Trypanosoma cruzi Tc00.1047053508577.140, Peptidyl-prolyl cis-trans isomerase

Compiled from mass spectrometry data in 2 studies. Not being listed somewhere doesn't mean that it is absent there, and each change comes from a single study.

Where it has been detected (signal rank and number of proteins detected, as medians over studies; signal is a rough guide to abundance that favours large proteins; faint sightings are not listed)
- epimastigotes — rank 390 of 7500 (1 study)
- amastigotes — rank 390 of 4700 (1 study)
- trypomastigotes — rank 390 of 3400 (1 study)
- cultured cells — rank 500 of 1900 (1 study)
- cultured cells — rank 510 of 1900 (1 study)